== Fructose-bisphosphate aldolase A (LOC100194624) in Salmo salar ==

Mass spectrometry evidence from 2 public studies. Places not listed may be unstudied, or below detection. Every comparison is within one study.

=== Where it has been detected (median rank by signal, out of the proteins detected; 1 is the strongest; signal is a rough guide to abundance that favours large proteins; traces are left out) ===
foodcrust [no. 4 of 190 (1 study)]
pituitary gland [no. 180 of 9400 (1 study)]
telencephalon [no. 6200 of 9700 (1 study)]